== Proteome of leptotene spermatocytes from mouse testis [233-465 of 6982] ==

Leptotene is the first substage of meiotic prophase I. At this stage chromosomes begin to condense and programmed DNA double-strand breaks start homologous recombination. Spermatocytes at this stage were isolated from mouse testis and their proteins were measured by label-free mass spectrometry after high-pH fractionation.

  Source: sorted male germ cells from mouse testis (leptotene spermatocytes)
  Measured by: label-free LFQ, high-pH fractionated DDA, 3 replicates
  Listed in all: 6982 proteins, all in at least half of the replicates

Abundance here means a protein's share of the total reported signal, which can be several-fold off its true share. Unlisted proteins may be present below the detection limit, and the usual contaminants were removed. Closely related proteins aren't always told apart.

Psmc4 (26S proteasome regulatory subunit 6B): 0.084%; Psmc5 (26S proteasome regulatory subunit 8): 0.084%; Eif3a (Eukaryotic translation initiation factor 3 subunit A): 0.083%; Pgd (6-phosphogluconate dehydrogenase, decarboxylating): 0.083%; Map4 (Microtubule-associated protein 4): 0.082%; Supt5h (Transcription elongation factor SPT5): 0.082%; Rtcb (RNA-splicing ligase RtcB homolog): 0.082%; Copa (Coatomer subunit alpha): 0.082%; Srsf2 (Serine/arginine-rich splicing factor 2): 0.082%; Canx (Calnexin): 0.082%; Nup93 (Nuclear pore complex protein Nup93): 0.081%; Plaa (Phospholipase A-2-activating protein): 0.081%; Hnrnpf (Heterogeneous nuclear ribonucleoprotein F): 0.081%; Psmb4 (Proteasome subunit beta type-4): 0.081%; Rpl18 (Large ribosomal subunit protein eL18): 0.081%; Ap2b1 (AP-2 complex subunit beta): 0.081%; Ecpas (Proteasome adapter and scaffold protein ECM29): 0.081%; Sptbn1 (Spectrin beta chain, non-erythrocytic 1): 0.079%; Dnmt1 (DNA (cytosine-5)-methyltransferase 1): 0.079%; Atp2a2 (Sarcoplasmic/endoplasmic reticulum calcium ATPase 2): 0.079%; Usp5 (Ubiquitin carboxyl-terminal hydrolase 5): 0.079%; Sf3a1 (Splicing factor 3A subunit 1): 0.078%; Gmps (GMP synthase [glutamine-hydrolyzing]): 0.078%; Rab1a (Ras-related protein Rab-1A): 0.078%; Lrpprc (Leucine-rich PPR motif-containing protein, mitochondrial): 0.077%.
Mybbp1a (Myb-binding protein 1A): 0.077%; Lrpap1 (Alpha-2-macroglobulin receptor-associated protein): 0.077%; Rpl27 (Large ribosomal subunit protein eL27): 0.077%; Myh9 (Myosin-9): 0.077%; Uggt1 (UDP-glucose:glycoprotein glucosyltransferase 1): 0.077%; Cfap65 (Cilia- and flagella-associated protein 65): 0.077%; Ppp2r1a (Serine/threonine-protein phosphatase 2A 65 kDa regulatory subunit A alpha isoform): 0.076%; Gdi2 (Rab GDP dissociation inhibitor beta): 0.075%; Ddx21 (Nucleolar RNA helicase 2): 0.075%; Kpna2 (Importin subunit alpha-1): 0.075%; Rpl13 (Large ribosomal subunit protein eL13): 0.075%; Lars1 (Leucine--tRNA ligase, cytoplasmic): 0.074%; Psmb1 (Proteasome subunit beta type-1): 0.074%; Rab11b (Ras-related protein Rab-11B): 0.074%; Psmc1 (26S proteasome regulatory subunit 4): 0.074%; Sf3b3 (Splicing factor 3B subunit 3): 0.074%; Puf60 (Poly(U)-binding-splicing factor PUF60): 0.074%; Cyc1 (Cytochrome c1, heme protein, mitochondrial): 0.074%; Psma7 (Proteasome subunit alpha type-7): 0.073%; Cycs (Cytochrome c, somatic): 0.073%; Rpl8 (Large ribosomal subunit protein uL2): 0.073%; Shmt1 (Serine hydroxymethyltransferase, cytosolic): 0.073%; Mapk1 (Mitogen-activated protein kinase 1): 0.072%; Rps18 (Small ribosomal subunit protein uS13): 0.072%; Psma5 (Proteasome subunit alpha type-5): 0.072%.
Trmt112 (Multifunctional methyltransferase subunit TRM112-like protein): 0.071%; Sumo2 (Small ubiquitin-related modifier 2): 0.071%; Eef1b (Elongation factor 1-beta): 0.07%; Srsf6 (Serine/arginine-rich splicing factor 6): 0.07%; Rpl10 (Large ribosomal subunit protein uL16): 0.07%; Lap3 (Cytosol aminopeptidase): 0.07%; Msh6 (DNA mismatch repair protein Msh6): 0.07%; Srsf1 (Serine/arginine-rich splicing factor 1): 0.069%; Srrm2 (Serine/arginine repetitive matrix protein 2): 0.069%; Farsa (Phenylalanine--tRNA ligase alpha subunit): 0.069%; Sub1 (Activated RNA polymerase II transcriptional coactivator p15): 0.069%; Cul3 (Cullin-3): 0.069%; Dnaja2 (DnaJ homolog subfamily A member 2): 0.069%; Smc1b (Structural maintenance of chromosomes protein 1B): 0.069%; Wdhd1 (WD repeat and HMG-box DNA-binding protein 1): 0.069%; Psmd11 (26S proteasome non-ATPase regulatory subunit 11): 0.068%; Strap (Serine-threonine kinase receptor-associated protein): 0.067%; Rpn2 (Dolichyl-diphosphooligosaccharide--protein glycosyltransferase subunit 2): 0.067%; Rps10 (Small ribosomal subunit protein eS10): 0.067%; Rps7 (Small ribosomal subunit protein eS7): 0.067%; Pdcd5 (Programmed cell death protein 5): 0.066%; Aars1 (Alanine--tRNA ligase, cytoplasmic): 0.066%; Dhx15 (ATP-dependent RNA helicase DHX15): 0.066%; Dpp3 (Dipeptidyl peptidase 3): 0.066%; Prdx5 (Peroxiredoxin-5, mitochondrial): 0.066%.
Rpl12 (Large ribosomal subunit protein uL11): 0.066%; Vcl (Vinculin): 0.066%; Cap1 (Adenylyl cyclase-associated protein 1): 0.066%; Phb1 (Prohibitin 1): 0.066%; Farsb (Phenylalanine--tRNA ligase beta subunit): 0.065%; Coq6 (Ubiquinone biosynthesis monooxygenase COQ6, mitochondrial): 0.065%; Glod4 (Glyoxalase domain-containing protein 4): 0.065%; Sarnp (SAP domain-containing ribonucleoprotein): 0.064%; Hspa4l (Heat shock 70 kDa protein 4L): 0.064%; Supt16h (FACT complex subunit SPT16): 0.064%; Mageb4 (Melanoma-associated antigen B4): 0.064%; C1qbp (Complement component 1 Q subcomponent-binding protein, mitochondrial): 0.064%; Hmox2 (Heme oxygenase 2): 0.064%; Pa2g4 (Proliferation-associated protein 2G4): 0.064%; Rpl11 (Large ribosomal subunit protein uL5): 0.063%; Ddx46 (Probable ATP-dependent RNA helicase DDX46): 0.063%; Pc (Pyruvate carboxylase, mitochondrial): 0.063%; U2surp (U2 snRNP-associated SURP motif-containing protein): 0.063%; Dis3 (Exosome complex exonuclease RRP44): 0.063%; Api5 (Apoptosis inhibitor 5): 0.063%; Psmc3 (26S proteasome regulatory subunit 6A): 0.063%; Gart (Trifunctional purine biosynthetic protein adenosine-3): 0.062%; Tomm34 (Mitochondrial import receptor subunit TOM34): 0.062%; Stmn1 (Stathmin): 0.062%; Aldoa (Fructose-bisphosphate aldolase A): 0.061%.
Fxr1 (RNA-binding protein FXR1): 0.061%; Ywhaq (14-3-3 protein theta): 0.061%; Chd4 (Chromodomain-helicase-DNA-binding protein 4): 0.061%; Aldh9a1 (4-trimethylaminobutyraldehyde dehydrogenase): 0.061%; Rps25 (Small ribosomal subunit protein eS25): 0.061%; Rps16 (Small ribosomal subunit protein uS9): 0.06%; Eif2s1 (Eukaryotic translation initiation factor 2 subunit 1): 0.06%; Cops4 (COP9 signalosome complex subunit 4): 0.059%; Rpl26 (Large ribosomal subunit protein uL24): 0.059%; Actn4 (Alpha-actinin-4): 0.059%; Nsf (Vesicle-fusing ATPase): 0.059%; Rps11 (Small ribosomal subunit protein uS17): 0.059%; Rae1 (mRNA export factor): 0.059%; Psma1 (Proteasome subunit alpha type-1): 0.059%; Rps24 (Small ribosomal subunit protein eS24): 0.058%; Cdc5l (Cell division cycle 5-like protein): 0.058%; Acin1 (Apoptotic chromatin condensation inducer in the nucleus): 0.058%; Pafah1b1 (Platelet-activating factor acetylhydrolase IB subunit beta): 0.058%; Rps12 (Small ribosomal subunit protein eS12): 0.058%; Hsd17b4 (Peroxisomal multifunctional enzyme type 2): 0.058%; Hdac6 (Protein deacetylase HDAC6): 0.058%; Mki67 (Proliferation marker protein Ki-67): 0.058%; Rps15a (Small ribosomal subunit protein uS8): 0.058%; Prmt1 (Protein arginine N-methyltransferase 1): 0.058%; Baz1b (Tyrosine-protein kinase BAZ1B): 0.057%.
Arf1/Arf3 (ADP-ribosylation factor 1): 0.057%; Rpl13a (Large ribosomal subunit protein uL13): 0.057%; Gsr (Glutathione reductase, mitochondrial): 0.057%; Tsn (Translin): 0.057%; Anp32b (Acidic leucine-rich nuclear phosphoprotein 32 family member B): 0.057%; Ddost (Dolichyl-diphosphooligosaccharide--protein glycosyltransferase 48 kDa subunit): 0.057%; Tln1 (Talin-1): 0.057%; Phb2 (Prohibitin-2): 0.056%; Hmgb3 (High mobility group protein B3): 0.056%; Rps20 (Small ribosomal subunit protein uS10): 0.056%; Ppid (Peptidyl-prolyl cis-trans isomerase D): 0.056%; Smc2 (Structural maintenance of chromosomes protein 2): 0.056%; Edc4 (Enhancer of mRNA-decapping protein 4): 0.056%; Nsun2 (RNA cytosine C(5)-methyltransferase NSUN2): 0.056%; Aifm1 (Apoptosis-inducing factor 1, mitochondrial): 0.056%; Kars1 (Lysine--tRNA ligase): 0.056%; Rps8 (Small ribosomal subunit protein eS8): 0.056%; Vapa (Vesicle-associated membrane protein-associated protein A): 0.056%; Sbno1 (Protein strawberry notch homolog 1): 0.056%; Usp47 (Ubiquitin carboxyl-terminal hydrolase 47): 0.055%; Bzw1 (eIF5-mimic protein 2): 0.055%; Eif3b (Eukaryotic translation initiation factor 3 subunit B): 0.055%; Hnrnpdl (Heterogeneous nuclear ribonucleoprotein D-like): 0.055%; Nutf2 (Nuclear transport factor 2): 0.055%; Isyna1 (Inositol-3-phosphate synthase 1): 0.054%.
Noc3l (Nucleolar complex protein 3 homolog): 0.054%; Ptbp1 (Polypyrimidine tract-binding protein 1): 0.054%; Upf1 (Regulator of nonsense transcripts 1): 0.054%; Atp5pd (ATP synthase peripheral stalk subunit d, mitochondrial): 0.054%; Rps6ka3 (Ribosomal protein S6 kinase alpha-3): 0.054%; Rpl23 (Large ribosomal subunit protein uL14): 0.054%; Paics (Bifunctional phosphoribosylaminoimidazole carboxylase/phosphoribosylaminoimidazole succinocarboxamide synthetase): 0.054%; Psme1 (Proteasome activator complex subunit 1): 0.054%; Zcwpw1 (Zinc finger CW-type PWWP domain protein 1): 0.054%; Safb (Scaffold attachment factor B1): 0.053%; Psmc6 (26S proteasome regulatory subunit 10B): 0.053%; Elp1 (Elongator complex protein 1): 0.053%; Tbca (Tubulin-specific chaperone A): 0.053%; Fbl (rRNA 2'-O-methyltransferase fibrillarin): 0.053%; Rpl14 (Large ribosomal subunit protein eL14): 0.052%; Acat1 (Acetyl-CoA acetyltransferase, mitochondrial): 0.052%; Flna (Filamin-A): 0.052%; Nme2 (Nucleoside diphosphate kinase B): 0.052%; Galk1 (Galactokinase): 0.051%; Uso1 (General vesicular transport factor p115): 0.051%; Itpa (Inosine triphosphate pyrophosphatase): 0.051%; Magoh/Magohb (Protein mago nashi homolog): 0.051%; Pgk1 (Phosphoglycerate kinase 1): 0.051%; Cops2 (COP9 signalosome complex subunit 2): 0.051%; Tmed10 (Transmembrane emp24 domain-containing protein 10): 0.051%.
Myef2 (Myelin expression factor 2): 0.051%; Cnot1 (CCR4-NOT transcription complex subunit 1): 0.05%; Snrpg (Small nuclear ribonucleoprotein G): 0.05%; Srsf3 (Serine/arginine-rich splicing factor 3): 0.05%; Etfa (Electron transfer flavoprotein subunit alpha, mitochondrial): 0.05%; Rpl17 (Large ribosomal subunit protein uL22): 0.05%; Abce1 (ATP-binding cassette sub-family E member 1): 0.05%; Ube2l3 (Ubiquitin-conjugating enzyme E2 L3): 0.05%; Dpep3 (Dipeptidase 3): 0.05%; Ruvbl2 (RuvB-like 2): 0.049%; Nsfl1c (NSFL1 cofactor p47): 0.049%; Eif3i (Eukaryotic translation initiation factor 3 subunit I): 0.049%; Ipo4 (Importin-4): 0.049%; Tra2b (Transformer-2 protein homolog beta): 0.049%; Atp6v1a (V-type proton ATPase catalytic subunit A): 0.049%; Psmd1 (26S proteasome non-ATPase regulatory subunit 1): 0.049%; Fth1 (Ferritin heavy chain): 0.049%; Pcbp1 (Poly(rC)-binding protein 1): 0.049%; Cttn (Src substrate cortactin): 0.048%; Gstm2 (Glutathione S-transferase Mu 2): 0.048%; Rpl22 (Large ribosomal subunit protein eL22): 0.048%; Snrnp70 (U1 small nuclear ribonucleoprotein 70 kDa): 0.048%; Eif5 (Eukaryotic translation initiation factor 5): 0.048%; Acot7 (Cytosolic acyl coenzyme A thioester hydrolase): 0.048%; Pcm1 (Pericentriolar material 1 protein): 0.048%.
Rpl31 (Large ribosomal subunit protein eL31): 0.047%; Rsl1d1 (Ribosomal L1 domain-containing protein 1): 0.047%; Umps (Uridine 5'-monophosphate synthase): 0.047%; Copb2 (Coatomer subunit beta'): 0.047%; Rdx (Radixin): 0.047%; Uchl3/Uchl4 (Ubiquitin carboxyl-terminal hydrolase isozyme L3): 0.047%; Banf1 (Barrier-to-autointegration factor): 0.046%; Kif11 (Kinesin-like protein KIF11): 0.046%; St13 (Hsc70-interacting protein): 0.046%; Ddx4 (ATP-dependent RNA helicase DDX4): 0.046%; Ak2 (Adenylate kinase 2, mitochondrial): 0.046%; Pold1 (DNA polymerase delta catalytic subunit): 0.046%; Rbm14 (RNA-binding protein 14): 0.046%; Txnl1 (Thioredoxin-like protein 1): 0.046%; Ythdc2 (3'-5' RNA helicase YTHDC2): 0.046%; Eif3l (Eukaryotic translation initiation factor 3 subunit L): 0.046%; Ube2v2 (Ubiquitin-conjugating enzyme E2 variant 2): 0.045%; Snrpd3 (Small nuclear ribonucleoprotein Sm D3): 0.045%; Oxct1 (Succinyl-CoA:3-ketoacid coenzyme A transferase 1, mitochondrial): 0.045%; Lonp1 (Lon protease homolog, mitochondrial): 0.045%; Calu (Calumenin): 0.045%; Rad50 (DNA repair protein RAD50): 0.045%; Psmd3 (26S proteasome non-ATPase regulatory subunit 3): 0.045%; Myh10 (Myosin-10): 0.045%; Eif4g1 (Eukaryotic translation initiation factor 4 gamma 1): 0.045%.
Ubr4 (E3 ubiquitin-protein ligase UBR4): 0.045%; Hat1 (Histone acetyltransferase type B catalytic subunit): 0.045%; RTRAF (RNA transcription, translation and transport factor protein): 0.045%; Qdpr (Dihydropteridine reductase): 0.045%; Sec22b (Vesicle-trafficking protein SEC22b): 0.044%; Eif2s3y (Eukaryotic translation initiation factor 2 subunit 3, Y-linked): 0.044%; Nap1l4 (Nucleosome assembly protein 1-like 4): 0.044%; Sdhb (Succinate dehydrogenase [ubiquinone] iron-sulfur subunit, mitochondrial): 0.044%.